Prss37, Serine protease 37 in Rattus norvegicus

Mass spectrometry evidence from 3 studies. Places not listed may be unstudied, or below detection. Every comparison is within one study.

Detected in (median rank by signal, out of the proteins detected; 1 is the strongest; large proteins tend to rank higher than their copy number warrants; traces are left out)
* testis	no. 1400 of 4400 (2 studies, 1100 to 1700)
* spermatids	no. 1600 of 4200 (1 study)
* spermatocytes	no. 1900 of 4300 (1 study)

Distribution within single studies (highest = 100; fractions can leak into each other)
* testis 100

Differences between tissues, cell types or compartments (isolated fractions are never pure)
* testis vs kidney [Rattus norvegicus]: quantified only in testis (n=4)